Title: Amn1 Protein AMN1 homolog, Mus musculus [B8JKV0]

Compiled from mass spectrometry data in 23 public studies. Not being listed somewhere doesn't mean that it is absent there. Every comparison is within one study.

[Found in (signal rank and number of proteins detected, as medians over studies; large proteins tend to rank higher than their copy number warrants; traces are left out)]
  MIN6 cells [#1900 of 8300 (1 study)]
  full-grown oocytes [#1600 of 4200 (1 study)]
  MII oocytes [#1800 of 5200 (2 studies, 1700 to 2000)]
  late 1-cell embryo [#2000 of 5200 (2 studies, 1700 to 2200)]
  oocytes [#1700 of 3600 (2 studies, 1400 to 2000)]
  round spermatids [#2200 of 5200 (1 study)]
  cerebral cortex [#3000 of 7000 (3 studies, 1200 to 3600)]
  late 2-cell embryo [#3000 of 5200 (2 studies, 2600 to 3400)]
  testis [#3300 of 6400 (2 studies, 2900 to 3800)]
  brain [#3800 of 6800 (2 studies, 1900 to 5700)]
  mini-oocytes [#3900 of 6000 (1 study)]
  cortex [#4500 of 6700 (1 study)]
  primary neurons [#5600 of 9200 (1 study)]
  hippocampal neurons [#5100 of 7300 (2 studies, 4600 to 5500)]
  striatum [#6000 of 8800 (1 study)]

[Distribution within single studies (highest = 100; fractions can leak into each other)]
  MII oocytes 100, late 1-cell embryo 93, late 2-cell embryo 40, 4-cell embryo 35, down to morula 15
  cerebellum 100, hippocampus 51, cerebral cortex 29

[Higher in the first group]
  50 nM rapamycin (40 h) vs DMSO in Ctu1 knockout cells — mouse EPP2 pancreatic cancer cells with doxycycline-induced Cas9 — 1.5-fold (n=5)
  50 nM rapamycin (40 h) vs DMSO in Elp3 knockout cells — mouse EPP2 pancreatic cancer cells with doxycycline-induced Cas9 — 1.6-fold (n=5)
  postnatal day 15 vs day 10 — oocytes isolated from mouse ovaries — 4.2-fold (n=6)
  postnatal day 21 vs day 15 — oocytes isolated from mouse ovaries — 2.4-fold (n=6)

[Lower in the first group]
  Zbed6 knockout vs wild type — C2C12 mouse myoblast cells — 1.6-fold
  late 2-cell embryo vs late 1-cell embryo — mouse oocytes and preimplantation embryos — 2.2-fold (n=3)
  4F mini-oocytes (day 21) vs in vivo fully grown oocytes — oocyte-like cells (mini-oocytes) induced in culture from mouse embryonic stem cells vs fully grown oocytes collected from ovaries of mice — 6.9-fold (n=3)
  8F mini-oocytes (day 21) vs in vivo fully grown oocytes — oocyte-like cells (mini-oocytes) induced in culture from mouse embryonic stem cells vs fully grown oocytes collected from ovaries of mice — 6.9-fold (n=3)

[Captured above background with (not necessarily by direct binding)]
  PSD95 intrabody-TurboID vs control TurboID, wild-type mice, 6 months — biotinylated proteins captured from hippocampal CA1 pyramidal neurons of mice — quantified only in WT 6m PSD95 (n=4)

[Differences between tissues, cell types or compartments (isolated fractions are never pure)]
  dorsal spinal cord vs dorsal root ganglia — Mus musculus — 2.8-fold higher (n=6)